Title: Streptomyces coelicolor SCO7269 – DinB-like domain-containing protein

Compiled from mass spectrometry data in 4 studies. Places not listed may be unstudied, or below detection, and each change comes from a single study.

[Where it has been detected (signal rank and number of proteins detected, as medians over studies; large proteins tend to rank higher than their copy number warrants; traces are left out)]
cultured cells	#590 of 2000 (3 studies, 440 to 650)

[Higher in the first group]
mycelium of Streptomyces coelicolor M1152 from batch fermentations | 65 h vs 33 h after inoculation (after vs before phosphate depletion) | 4.3× (n=3)
Streptomyces coelicolor colonies grown on SFM agar | strain 2H1A vs wild type | 2.3× (n=3)

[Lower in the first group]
Streptomyces coelicolor colonies grown on SFM agar | strain 8H1B vs wild type | 16× (n=3)